Title: Erythrocyte membrane protein band 4.1 like 2 (EPB41L2) in Chlorocebus sabaeus

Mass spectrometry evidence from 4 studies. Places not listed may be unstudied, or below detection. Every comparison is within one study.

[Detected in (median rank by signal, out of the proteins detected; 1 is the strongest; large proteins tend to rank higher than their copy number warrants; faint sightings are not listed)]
- Vero E6 cells (Chlorocebus sabaeus with Severe acute respiratory syndrome coronavirus 2)  no. 1600 of 4400 (3 studies, 1300 to 1700)
- COS-7 cells  no. 2200 of 7900 (1 study)
- Vero E6 cells  no. 1800 of 5100 (2 studies, 1500 to 2000)